**Danio rerio calb2a – Calretinin**

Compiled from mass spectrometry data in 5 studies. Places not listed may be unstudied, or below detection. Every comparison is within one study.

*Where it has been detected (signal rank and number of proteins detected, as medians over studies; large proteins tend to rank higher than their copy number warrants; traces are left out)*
eye  no. 230 of 2700 (1 study)
medulla oblongata  no. 190 of 580 (1 study)
tectum and habenula  no. 440 of 720 (1 study)
larva  no. 2000 of 6000 (1 study)
larval trunk  no. 3600 of 5700 (1 study)

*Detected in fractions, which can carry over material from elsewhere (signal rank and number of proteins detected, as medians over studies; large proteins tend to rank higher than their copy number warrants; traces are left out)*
retina photoreceptors, outer segments  no. 160 of 1000 (1 study)
lens, cortex  no. 350 of 1600 (1 study)
lens, nucleus  no. 410 of 1500 (1 study)